# Os03g0352800 – Acyl carrier protein, Oryza sativa

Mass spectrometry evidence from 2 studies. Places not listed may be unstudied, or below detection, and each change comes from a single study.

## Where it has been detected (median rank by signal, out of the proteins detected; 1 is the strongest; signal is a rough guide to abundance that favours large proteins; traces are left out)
* seed | #2800 of 6000 (1 study)
* leaf | #3500 of 7500 (1 study)

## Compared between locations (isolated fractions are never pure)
* seed vs leaf [Oryza sativa]: 5.8-fold higher (n=3)